== Mytilus galloprovincialis MGAL_10B074677, Thioredoxin peroxidase [A0A8B6GQK5] ==

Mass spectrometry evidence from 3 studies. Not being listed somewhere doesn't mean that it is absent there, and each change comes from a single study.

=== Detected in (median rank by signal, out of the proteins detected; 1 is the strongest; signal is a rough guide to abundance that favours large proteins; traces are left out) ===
  oocytes  rank 330 of 2700 (1 study)
  gill  rank 780 of 3600 (1 study)
  hemocytes  rank 500 of 1100 (1 study)